prx90, Peroxidase in Oryza sativa

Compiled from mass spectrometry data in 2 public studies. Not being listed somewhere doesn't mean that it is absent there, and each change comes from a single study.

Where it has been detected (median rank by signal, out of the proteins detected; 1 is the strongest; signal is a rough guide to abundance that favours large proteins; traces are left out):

* shoot (Oryza sativa with Rhizoctonia solani) | no. 560 of 4300 (1 study)
* shoot | no. 590 of 4300 (1 study)
* seedling | no. 2300 of 4200 (1 study)

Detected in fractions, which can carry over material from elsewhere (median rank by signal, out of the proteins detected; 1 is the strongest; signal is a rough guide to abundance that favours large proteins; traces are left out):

* shoot, extracellular vesicles | no. 140 of 3900 (1 study)
* shoot, extracellular vesicles (Oryza sativa with Rhizoctonia solani) | no. 170 of 3300 (1 study)